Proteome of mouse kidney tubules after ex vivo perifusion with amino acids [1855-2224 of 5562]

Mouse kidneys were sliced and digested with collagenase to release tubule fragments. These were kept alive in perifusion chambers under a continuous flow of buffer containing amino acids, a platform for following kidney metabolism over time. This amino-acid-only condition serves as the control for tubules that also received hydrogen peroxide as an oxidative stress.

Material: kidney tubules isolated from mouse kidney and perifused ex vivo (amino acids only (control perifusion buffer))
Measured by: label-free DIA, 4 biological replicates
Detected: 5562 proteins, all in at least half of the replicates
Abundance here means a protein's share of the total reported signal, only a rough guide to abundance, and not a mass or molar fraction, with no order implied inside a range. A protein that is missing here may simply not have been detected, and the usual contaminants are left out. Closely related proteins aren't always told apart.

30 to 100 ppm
Aamdc – Mth938 domain-containing protein [Q8R0P4]
Abcb10 – ATP-binding cassette sub-family B member 10, mitochondrial [Q9JI39]
Abcf1 – ATP-binding cassette sub-family F member 1 [Q6P542]
Abcf2 – ATP-binding cassette sub-family F member 2 [Q99LE6]
Ablim1 – Actin-binding LIM protein 1 [Q8K4G5]
Acat3 – acetyl-CoA C-acetyltransferase [Q80X81]
Actr10 – Actin-related protein 10 [Q9QZB7]
Adck1 – AarF domain-containing protein kinase 1 [Q9D0L4]
Adgrg1 – Adhesion G-protein coupled receptor G1 [Q8K209]
Adk – Adenosine kinase [P55264]
Afdn – Afadin [Q9QZQ1]
Afg1l – AFG1-like ATPase [Q3V384]
Afmid – Kynurenine formamidase [Q8K4H1]
Aga – N(4)-(beta-N-acetylglucosaminyl)-L-asparaginase [Q64191]
Ahcyl1 – S-adenosylhomocysteine hydrolase-like protein 1 [Q80SW1]
Akr1c14 – 3-alpha-hydroxysteroid dehydrogenase type 1 [Q91WT7]
Aldh16a1 – Aldehyde dehydrogenase family 16 member A1 [Q571I9]
Alyref – THO complex subunit 4 [O08583]
Ap1s1 – AP-1 complex subunit sigma-1A [P61967]
Arhgap10 – Rho GTPase-activating protein 10 [Q6Y5D8]
Arhgef16 – Rho guanine nucleotide exchange factor 16 [Q3U5C8]
Atad1 – Outer mitochondrial transmembrane helix translocase [Q9D5T0]
Atl2 – Atlastin-2 [Q6PA06]
Atp2b4 – Plasma membrane calcium-transporting ATPase 4 [Q6Q477]
Atp6ap2 – Renin receptor [Q9CYN9]
Atp6v0d2 – V-type proton ATPase subunit d 2 [Q80SY3]
Aup1 – Lipid droplet-regulating VLDL assembly factor AUP1 [P70295]
Avl9 – Late secretory pathway protein AVL9 homolog [Q80U56]
B2m – Beta-2-microglobulin [P01887]
Banf1 – Barrier-to-autointegration factor [O54962]
Bcs1l – Mitochondrial chaperone BCS1 [Q9CZP5]
Bloc1s5 – Biogenesis of lysosome-related organelles complex 1 subunit 5 [Q8R015]
Bola2 – BolA-like protein 2 [Q8BGS2]
Bub3 – Mitotic checkpoint protein BUB3 [Q9WVA3]
C3 – Complement C3 [P01027]
Capns1 – Calpain small subunit 1 [O88456]
Carhsp1 – Calcium-regulated heat stable protein 1 [Q9CR86]
Cav1 – Caveolin-1 [P49817]
Cavin2 – Caveolae-associated protein 2 [Q63918]
Cbx3 – Chromobox protein homolog 3 [P23198]
Ccar1 – Cell division cycle and apoptosis regulator protein 1 [Q8CH18]
Ccdc93 – Coiled-coil domain-containing protein 93 [Q7TQK5]
Cd47 – Leukocyte surface antigen CD47 [Q61735]
Cers2 – Ceramide synthase 2 [Q924Z4]
Chmp2a – Charged multivesicular body protein 2a [Q9DB34]
Clcn5 – H(+)/Cl(-) exchange transporter 5 [Q9WVD4]
Cmas – N-acylneuraminate cytidylyltransferase [Q99KK2]
Cmc2 – COX assembly mitochondrial protein 2 homolog [Q8K199]
Cndp1 – Beta-Ala-His dipeptidase [Q8BUG2]
Cnpy3 – Protein canopy homolog 3 [Q9DAU1]
Col4a3 – Collagen alpha-3(IV) chain [Q9QZS0]
Commd5 – COMM domain-containing protein 5 [Q8R395]
Comtd1 – Catechol O-methyltransferase domain-containing protein 1 [Q8BIG7]
Copb2 – Coatomer subunit beta' [O55029]
Cox15 – Heme A synthase COX15 [Q8BJ03]
Cpsf7 – Cleavage and polyadenylation specificity factor subunit 7 [Q8BTV2]
Csnk1a1 – Casein kinase I isoform alpha [Q8BK63]
Csnk2a1 – Casein kinase II subunit alpha [Q60737]
Cstb – Cystatin-B [Q62426]
Cyp4a10 – Cytochrome P450 4A10 [O88833]
Cyp4f16 – Cytochrome P450 CYP4F16 [Q99N17]
Dars2 – Aspartate--tRNA ligase, mitochondrial [Q8BIP0]
Dazap1 – DAZ-associated protein 1 [Q9JII5]
Dbn1 – Drebrin [Q9QXS6]
Dctn3 – Dynactin subunit 3 [Q9Z0Y1]
Ddx21 – Nucleolar RNA helicase 2 [Q9JIK5]
Ddx6 – Probable ATP-dependent RNA helicase DDX6 [P54823]
Decr2 – Peroxisomal 2,4-dienoyl-CoA reductase [(3E)-enoyl-CoA-producing] [Q9WV68]
Dhx15 – ATP-dependent RNA helicase DHX15 [O35286]
Dhx30 – ATP-dependent RNA helicase DHX30 [Q99PU8]
Diablo – Diablo IAP-binding mitochondrial protein [Q9JIQ3]
Dmxl1 – DmX-like protein 1 [Q6PNC0]
Dnaja1 – DnaJ homolog subfamily A member 1 [P63037]
Dnajb12 – DnaJ homolog subfamily B member 12 [Q9QYI4]
Dnajb6 – DnaJ homolog subfamily B member 6 [O54946]
Dnajc12 – DnaJ homolog subfamily C member 12 [Q9R022]
Dnajc2 – DnaJ homolog subfamily C member 2 [P54103]
Dnajc6 – Auxilin [Q80TZ3]
Dnase1 – Deoxyribonuclease-1 [P49183]
Drg2 – Developmentally-regulated GTP-binding protein 2 [Q9QXB9]
Dync1li2 – Cytoplasmic dynein 1 light intermediate chain 2 [Q6PDL0]
Ebp – 3-beta-hydroxysteroid-Delta(8),Delta(7)-isomerase [P70245]
Eea1 – Early endosome antigen 1 [Q8BL66]
Eif2s3x – Eukaryotic translation initiation factor 2 subunit 3, X-linked [Q9Z0N1]
Eif3j1 – Eukaryotic translation initiation factor 3 subunit J-A [Q3UGC7]
Eif3k – Eukaryotic translation initiation factor 3 subunit K [Q9DBZ5]
Eif4a2 – Eukaryotic initiation factor 4A-II [P10630]
Eif4g3 – Eukaryotic translation initiation factor 4 gamma 3 [Q80XI3]
Eif5b – Eukaryotic translation initiation factor 5B [Q05D44]
Eif6 – Eukaryotic translation initiation factor 6 [O55135]
Elmod2 – ELMO domain-containing protein 2 [Q8BGF6]
Endog – Endonuclease G, mitochondrial [O08600]
Eno3 – Beta-enolase [P21550]
Erlin1 – Erlin-1 [Q91X78]
Ewsr1 – RNA-binding protein EWS [Q61545]
Fam50a – Protein FAM50A [Q9WV03]
Fam98b – Protein FAM98B [Q80VD1]
Fars2 – Phenylalanine--tRNA ligase, mitochondrial [Q99M01]
Fbp2 – Fructose-1,6-bisphosphatase isozyme 2 [P70695]
Fbxo22 – F-box only protein 22 [Q78JE5]
Fggy – FGGY carbohydrate kinase domain-containing protein [A2AJL3]
Fhl2 – Four and a half LIM domains protein 2 [O70433]
Fkbp11 – Peptidyl-prolyl cis-trans isomerase FKBP11 [Q9D1M7]
Frmd8 – FERM domain-containing protein 8 [Q3UFK8]
Fubp3 – Far upstream element (FUSE) binding protein 3 [A2AJ72]
G3bp1 – Ras GTPase-activating protein-binding protein 1 [P97855]
Galnt11 – Polypeptide N-acetylgalactosaminyltransferase 11 [Q921L8]
Galnt2 – Polypeptide N-acetylgalactosaminyltransferase 2 [Q6PB93]
Galt – Galactose-1-phosphate uridylyltransferase [Q03249]
Gatb – Glutamyl-tRNA(Gln) amidotransferase subunit B, mitochondrial [Q99JT1]
Gcat – 2-amino-3-ketobutyrate coenzyme A ligase, mitochondrial [O88986]
Gclc – Glutamate--cysteine ligase catalytic subunit [P97494]
Glb1l2 – Beta-galactosidase-1-like protein 2 [Q3UPY5]
Gmps – GMP synthase [glutamine-hydrolyzing] [Q3THK7]
Gnai3 – Guanine nucleotide-binding protein G(i) subunit alpha-3 [Q9DC51]
Gopc – Golgi-associated PDZ and coiled-coil motif-containing protein [Q8BH60]
Gosr1 – Golgi SNAP receptor complex member 1 [O88630]
Gpt – Alanine aminotransferase 1 [Q8QZR5]
Gstt3 – Glutathione S-transferase theta-3 [Q99L20]
Gtf2ird1 – General transcription factor II-I repeat domain-containing protein 1 [Q9JI57]
Hcfc1 – Host cell factor 1 [Q61191]
Hgsnat – Heparan-alpha-glucosaminide N-acetyltransferase [Q3UDW8]
Hnrnph3 – Heterogeneous nuclear ribonucleoprotein H3 [D3YWT1]
Hopx – Homeodomain-only protein [Q8R1H0]
Igfbp7 – Insulin-like growth factor-binding protein 7 [Q61581]
Ipo4 – Importin-4 [Q8VI75]
Ist1 – IST1 homolog [Q9CX00]
Ivns1abp – Influenza virus NS1A-binding protein homolog [Q920Q8]
Jup – Junction plakoglobin [Q02257]
Kcnj16 – Inward rectifier potassium channel 16 [Q9Z307]
Kdm1a – Lysine-specific histone demethylase 1A [Q6ZQ88]
Kl – Klotho [O35082]
Klhdc7a – Kelch domain-containing protein 7A [A2APT9]
Krt8 – Keratin, type II cytoskeletal 8 [P11679]
Lamtor1 – Ragulator complex protein LAMTOR1 [Q9CQ22]
Larp4 – La-related protein 4 [Q8BWW4]
Lars1 – Leucine--tRNA ligase, cytoplasmic [Q8BMJ2]
Lman2l – VIP36-like protein [P59481]
Lmf1 – Lipase maturation factor 1 [Q3U3R4]
Lratd2 – LRAT domain containing 1 [D3YXJ5]
Lrrk2 – Leucine-rich repeat serine/threonine-protein kinase 2 [Q5S006]
Lsm6 – U6 snRNA-associated Sm-like protein LSm6 [P62313]
Lsr – Lipolysis-stimulated lipoprotein receptor [Q99KG5]
Lyrm2 – LYR motif-containing protein 2 [Q8R033]
Macf1 – Microtubule-actin cross-linking factor 1, isoforms 1/2/3/4 [Q9QXZ0]
Man2a1 – Alpha-mannosidase 2 [P27046]
Map2k1 – Dual specificity mitogen-activated protein kinase kinase 1 [P31938]
Map2k6 – Dual specificity mitogen-activated protein kinase kinase 6 [P70236]
Map4 – Microtubule-associated protein 4 [P27546]
Mapk3 – Mitogen-activated protein kinase 3 [Q63844]
Mark3 – MAP/microtubule affinity-regulating kinase 3 [Q03141]
Mertk – Tyrosine-protein kinase Mer [Q60805]
Mfn2 – Mitofusin-2 [Q80U63]
Mia2 – Melanoma inhibitory activity protein 2 [Q91ZV0]
Mindy1 – Ubiquitin carboxyl-terminal hydrolase MINDY-1 [Q76LS9]
Mix23 – Protein MIX23 [Q8R3Q6]
Mlf2 – Myeloid leukemia factor 2 [Q99KX1]
Mocs1 – Molybdenum cofactor biosynthesis protein 1 [Q5RKZ7]
Mprip – Myosin phosphatase Rho-interacting protein [P97434]
Mrpl1 – Large ribosomal subunit protein uL1m [Q99N96]
Mrpl2 – Large ribosomal subunit protein uL2m [Q9D773]
Mrpl21 – Large ribosomal subunit protein bL21m [Q9D1N9]
Mrpl22 – Large ribosomal subunit protein uL22m [Q8BU88]
Mrpl34 – Large ribosomal subunit protein bL34m [Q99N91]
Mrpl40 – Large ribosomal subunit protein mL40 [Q9Z2Q5]
Mrpl41 – Large ribosomal subunit protein mL41 [Q9CQN7]
Mrpl49 – Large ribosomal subunit protein mL49 [Q9CQ40]
Mrpl54 – Large ribosomal subunit protein mL54 [Q9CPW3]
Mrps11 – Small ribosomal subunit protein uS11m [Q9DCA2]
Mrps16 – Small ribosomal subunit protein bS16m [Q9CPX7]
Mrps17 – Small ribosomal subunit protein uS17m [Q9CQE3]
Mrps18a – Large ribosomal subunit protein mL66 [Q99N85]
Mrps2 – Small ribosomal subunit protein uS2m [Q924T2]
Mrps30 – Large ribosomal subunit protein mL65 [Q9D0G0]
Mtfr1l – Mitochondrial fission regulator 1-like [Q9CWE0]
Mttp – Microsomal triglyceride transfer protein large subunit [O08601]
Myg1 – MYG1 exonuclease [Q9JK81]
Myl6b – Myosin light chain 6B [Q8CI43]
Myo7b – Unconventional myosin-VIIb [Q99MZ6]
Nagk – N-acetyl-D-glucosamine kinase [Q9QZ08]
Naprt – Nicotinate phosphoribosyltransferase [Q8CC86]
Nasp – Nuclear autoantigenic sperm protein [Q99MD9]
Ncor2 – Nuclear receptor corepressor 2 [Q9WU42]
Ncstn – Nicastrin [P57716]
Ndrg2 – Protein NDRG2 [Q9QYG0]
Ndufa11 – NADH dehydrogenase [ubiquinone] 1 alpha subcomplex subunit 11 [Q9D8B4]
Ndufaf3 – NADH dehydrogenase [ubiquinone] 1 alpha subcomplex assembly factor 3 [Q9JKL4]
Ndufb1 – NADH dehydrogenase [ubiquinone] 1 beta subcomplex subunit 1 [P0DN34]
Nenf – Neudesin [Q9CQ45]
Nes – Nestin [Q6P5H2]
Nipsnap3b – Protein NipSnap homolog 3B [Q9CQE1]
Nktr – NK-tumor recognition protein [P30415]
Nolc1 – Nucleolar and coiled-body phosphoprotein 1 [E9Q5C9]
Nop56 – Nucleolar protein 56 [Q9D6Z1]
Nsdhl – Sterol-4-alpha-carboxylate 3-dehydrogenase, decarboxylating [Q9R1J0]
Nucb2 – Nucleobindin-2 [P81117]
Nudt2 – Bis(5'-nucleosyl)-tetraphosphatase [asymmetrical] [P56380]
Nudt21 – Cleavage and polyadenylation specificity factor subunit 5 [Q9CQF3]
Nudt8 – Mitochondrial coenzyme A diphosphatase NUDT8 [Q9CR24]
Nup93 – Nuclear pore complex protein Nup93 [Q8BJ71]
Nutf2 – Nuclear transport factor 2 [P61971]
Obp1a – Odorant-binding protein 1a [Q9D3H2]
Ogt – UDP-N-acetylglucosamine--peptide N-acetylglucosaminyltransferase 110 kDa subunit [Q8CGY8]
Osbp – Oxysterol-binding protein 1 [Q3B7Z2]
Osbpl8 – Oxysterol-binding protein-related protein 8 [B9EJ86]
Oxnad1 – Oxidoreductase NAD-binding domain-containing protein 1 [Q8VE38]
P33monox – Putative monooxygenase p33MONOX [Q9DBN4]
Pabpc4 – Polyadenylate-binding protein [Q6PHQ9]
Pacsin3 – Protein kinase C and casein kinase II substrate protein 3 [Q99JB8]
Papss1 – Bifunctional 3'-phosphoadenosine 5'-phosphosulfate synthase 1 [Q60967]
Patj – InaD-like protein [Q63ZW7]
Pawr – PRKC apoptosis WT1 regulator protein [Q925B0]
Pck2 – Phosphoenolpyruvate carboxykinase [GTP], mitochondrial [Q8BH04]
Pdlim5 – PDZ and LIM domain protein 5 [Q8CI51]
Pdxdc1 – Pyridoxal-dependent decarboxylase domain-containing protein 1 [Q99K01]
Pea15 – Astrocytic phosphoprotein PEA-15 [Q62048]
Pex11g – Peroxisomal membrane protein 11C [Q6P6M5]
Pex14 – Peroxisomal membrane protein PEX14 [Q9R0A0]
Pex19 – Peroxisomal biogenesis factor 19 [Q8VCI5]
Pfas – Phosphoribosylformylglycinamidine synthase [Q5SUR0]
Pfkl – ATP-dependent 6-phosphofructokinase, liver type [P12382]
Pfkp – ATP-dependent 6-phosphofructokinase, platelet type [Q9WUA3]
Phldb2 – Pleckstrin homology-like domain family B member 2 [Q8K1N2]
Pik3c2a – Phosphatidylinositol 4-phosphate 3-kinase C2 domain-containing subunit alpha [Q61194]
Pklr – Pyruvate kinase PKLR [P53657]
Pkp4 – Plakophilin-4 [Q68FH0]
Plscr1 – Phospholipid scramblase 1 [Q9JJ00]
Plscr2 – Phospholipid scramblase 2 [Q9DCW2]
Plxdc2 – Plexin domain-containing protein 2 [Q9DC11]
Pnpla6 – Patatin-like phospholipase domain-containing protein 6 [Q3TRM4]
Polr2c – DNA-directed RNA polymerase II subunit RPB3 [P97760]
Ppp2r2a – Serine/threonine-protein phosphatase 2A 55 kDa regulatory subunit B alpha isoform [Q6P1F6]
Ppp5c – Serine/threonine-protein phosphatase 5 [Q60676]
Preb – Guanine nucleotide-exchange factor SEC12 [Q9WUQ2]
Prkacb – cAMP-dependent protein kinase catalytic subunit beta [P68181]
Prom1 – Prominin-1 [O54990]
Prrc2c – Protein PRRC2C [Q3TLH4]
Psmb3 – Proteasome subunit beta type-3 [Q9R1P1]
Psmd12 – 26S proteasome non-ATPase regulatory subunit 12 [Q9D8W5]
Psmd3 – 26S proteasome non-ATPase regulatory subunit 3 [P14685]
Psmd5 – 26S proteasome non-ATPase regulatory subunit 5 [Q8BJY1]
Psmd8 – 26S proteasome non-ATPase regulatory subunit 8 [Q9CX56]
Ptma – Prothymosin alpha [P26350]
Ptpn11 – Tyrosine-protein phosphatase non-receptor type 11 [P35235]
Pygb – Glycogen phosphorylase, brain form [Q8CI94]
Pym1 – Partner of Y14 and mago [Q8CHP5]
Rab35 – Ras-related protein Rab-35 [Q6PHN9]
Rabif – Guanine nucleotide exchange factor MSS4 [Q91X96]
Ranbp2 – E3 SUMO-protein ligase RanBP2 [Q9ERU9]
Rap1b – Ras-related protein Rap-1b [Q99JI6]
Rbm39 – RNA-binding protein 39 [Q8VH51]
Rbpms – RNA-binding protein with multiple splicing [Q9WVB0]
Renbp – N-acylglucosamine 2-epimerase [P82343]
Rexo2 – Oligoribonuclease, mitochondrial [Q9D8S4]
Rnf181 – E3 ubiquitin-protein ligase RNF181 [Q9CY62]
Rps5 – Small ribosomal subunit protein uS7 [P97461]
Rptor – Regulatory-associated protein of mTOR [Q8K4Q0]
Rraga – Ras-related GTP-binding protein A [Q80X95]
Rragd – Ras-related GTP-binding protein D [Q7TT45]
Rsl1d1 – Ribosomal L1 domain-containing protein 1 [Q8BVY0]
Rufy1 – RUN and FYVE domain-containing protein 1 [Q8BIJ7]
S100a6 – Protein S100-A6 [P14069]
Samd9l – Sterile alpha motif domain-containing protein 9-like [Q69Z37]
Sat2 – Thialysine N-epsilon-acetyltransferase [Q6P8J2]
Scamp2 – Secretory carrier-associated membrane protein 2 [Q9ERN0]
Scamp3 – Secretory carrier-associated membrane protein 3 [O35609]
Scarb2 – Lysosome membrane protein 2 [O35114]
Sdhc – Succinate dehydrogenase cytochrome b560 subunit, mitochondrial [Q9CZB0]
Sec23b – Protein transport protein Sec23B [Q9D662]
Selenos – Selenoprotein S [Q9BCZ4]
Septin7 – Septin-7 [O55131]
Serbp1 – SERPINE1 mRNA-binding protein 1 [Q9CY58]
Serpinb1a – Leukocyte elastase inhibitor A [Q9D154]
Serpinh1 – Serpin H1 [P19324]
Sf3b4 – Splicing factor 3B subunit 4 [Q8QZY9]
Sgk2 – Serine/threonine-protein kinase Sgk2 [Q9QZS5]
Sgta – Small glutamine-rich tetratricopeptide repeat-containing protein alpha [Q8BJU0]
Shpk – Sedoheptulokinase [Q9D5J6]
Sirt2 – NAD-dependent protein deacetylase sirtuin-2 [Q8VDQ8]
Sirt3 – NAD-dependent protein deacetylase sirtuin-3 [Q8R104]
Slc16a1 – Monocarboxylate transporter 1 [P53986]
Slc22a5 – Organic cation/carnitine transporter 2 [Q9Z0E8]
Slc25a25 – Mitochondrial adenyl nucleotide antiporter SLC25A25 [A2ASZ8]
Slc25a35 – Solute carrier family 25 member 35 [Q5SWT3]
Slc27a1 – Long-chain fatty acid transport protein 1 [Q60714]
Slc35b2 – Adenosine 3'-phospho 5'-phosphosulfate transporter 1 [Q91ZN5]
Slc43a2 – Large neutral amino acids transporter small subunit 4 [Q8CGA3]
Slc44a2 – Choline transporter-like protein 2 [Q8BY89]
Slc4a1 – Band 3 anion transport protein [P04919]
Slc5a10 – Sodium/mannose cotransporter SLC5A10 [Q5SWY8]
Slc7a7 – Y+L amino acid transporter 1 [Q9Z1K8]
Slc8a1 – Sodium/calcium exchanger 1 [P70414]
Slc9a3 – Sodium/hydrogen exchanger 3 [G3X939]
Smap1 – Stromal membrane-associated protein 1 [Q91VZ6]
Smarca5 – SWI/SNF-related matrix-associated actin-dependent regulator of chromatin subfamily A member 5 [Q91ZW3]
Smpdl3a – Cyclic GMP-AMP phosphodiesterase SMPDL3A [P70158]
Snrpd3 – Small nuclear ribonucleoprotein Sm D3 [P62320]
Snta1 – Alpha-1-syntrophin [Q61234]
Sntb2 – Beta-2-syntrophin [Q61235]
Snx27 – Sorting nexin-27 [Q3UHD6]
Snx7 – Sorting nexin-7 [Q9CY18]
Spg7 – Mitochondrial inner membrane m-AAA protease component paraplegin [Q3ULF4]
Sptlc1 – Serine palmitoyltransferase 1 [O35704]
Sptlc2 – Serine palmitoyltransferase 2 [P97363]
Srpra – Signal recognition particle receptor subunit alpha [Q9DBG7]
Ssr4 – Translocon-associated protein subunit delta [Q62186]
Strap – Serine-threonine kinase receptor-associated protein [Q9Z1Z2]
Sugt1 – Protein SGT1 homolog [Q9CX34]
Supt16h – FACT complex subunit SPT16 [Q920B9]
Supt4h1a/Supt4h1b – Transcription elongation factor SPT4-A [P63271]
Surf1 – Surfeit locus protein 1 [P09925]
Syncrip – Heterogeneous nuclear ribonucleoprotein Q [Q7TMK9]
Syngr1 – Synaptogyrin-1 [O55100]
Synpo – Synaptopodin [Q8CC35]
Tagln – Transgelin [P37804]
Tbc1d10a – TBC1 domain family member 10A [P58802]
Tbcb – Tubulin-folding cofactor B [Q9D1E6]
Tbk1 – Serine/threonine-protein kinase TBK1 [Q9WUN2]
Tbrg4 – FAST kinase domain-containing protein 4 [Q91YM4]
Tcea1 – Transcription elongation factor A protein 1 [P10711]
Tfrc – Transferrin receptor protein 1 [Q62351]
Tial1 – Nucleolysin TIAR [P70318]
Timm17b – Mitochondrial import inner membrane translocase subunit Tim17-B [Q9Z0V7]
Timmdc1 – Complex I assembly factor TIMMDC1, mitochondrial [Q8BUY5]
Tiprl – TIP41-like protein [Q8BH58]
Tjp2 – Tight junction protein 2 [Q9Z0U1]
Tm9sf3 – Transmembrane 9 superfamily member 3 [Q9ET30]
Tmbim6 – Bax inhibitor 1 [Q9D2C7]
Tmed7 – Transmembrane p24 trafficking protein 7 [D3YZZ5]
Tmem126b – Complex I assembly factor TMEM126B, mitochondrial [Q9D1R1]
Tmem214 – Transmembrane protein 214 [Q8BM55]
Tmem245 – Transmembrane protein 245 [B1AZA5]
Tmem65 – Transmembrane protein 65 [Q4VAE3]
Tmigd1 – Transmembrane and immunoglobulin domain-containing protein 1 [Q9D7L8]
Tmlhe – Trimethyllysine dioxygenase, mitochondrial [Q91ZE0]
Tom1 – Target of Myb1 membrane trafficking protein [O88746]
Tpt1 – Translationally-controlled tumor protein [P63028]
Trappc12 – Trafficking protein particle complex subunit 12 [Q8K2L8]
Trappc6b – Trafficking protein particle complex subunit 6B [Q9D289]
Trmt10c – tRNA methyltransferase 10 homolog C [Q3UFY8]
Trpv4 – Transient receptor potential cation channel subfamily V member 4 [Q9EPK8]
Tsn – Translin [Q62348]
Ttc19 – Tetratricopeptide repeat protein 19, mitochondrial [Q8CC21]
Tyw5 – tRNA wybutosine-synthesizing protein 5 [A2RSX7]
Ubac2 – Ubiquitin-associated domain-containing protein 2 [Q8R1K1]
Ube2i – SUMO-conjugating enzyme UBC9 [P63280]
Ube3a – Ubiquitin-protein ligase E3A [O08759]
Uggt1 – UDP-glucose:glycoprotein glucosyltransferase 1 [Q6P5E4]
Unc119b – Protein unc-119 homolog B [Q8C4B4]
Usp10 – Ubiquitin carboxyl-terminal hydrolase 10 [P52479]
Usp2 – Ubiquitin carboxyl-terminal hydrolase 2 [O88623]
Usp7 – Ubiquitin carboxyl-terminal hydrolase 7 [Q6A4J8]
Usp9x – Ubiquitin carboxyl-terminal hydrolase 9X [P70398]
Vars1 – Valine--tRNA ligase [Q9Z1Q9]
Vars2 – Valine--tRNA ligase, mitochondrial [Q3U2A8]
Vdac3 – Non-selective voltage-gated ion channel VDAC3 [Q60931]
Vill – Villin-like protein [Q91YD6]
Vmp1 – Vacuole membrane protein 1 [Q99KU0]
Vps36 – Vacuolar protein-sorting-associated protein 36 [Q91XD6]
Vps45 – Vacuolar protein sorting-associated protein 45 [P97390]
Vwa5a – von Willebrand factor A domain-containing protein 5A [Q99KC8]
Washc4 – WASH complex subunit 4 [Q3UMB9]
Wdr81 – WD repeat-containing protein 81 [Q5ND34]
Wdr91 – WD repeat-containing protein 91 [Q7TMQ7]
Wipi2 – WD repeat domain phosphoinositide-interacting protein 2 [Q80W47]
Wls – Protein wntless homolog [Q6DID7]
Xpnpep2 – Xaa-Pro aminopeptidase 2 [B1AVD1]
Xpnpep3 – Xaa-Pro aminopeptidase 3 [B7ZMP1]
Xpo7 – Exportin-7 [Q9EPK7]
Zfr – Zinc finger RNA-binding protein [O88532]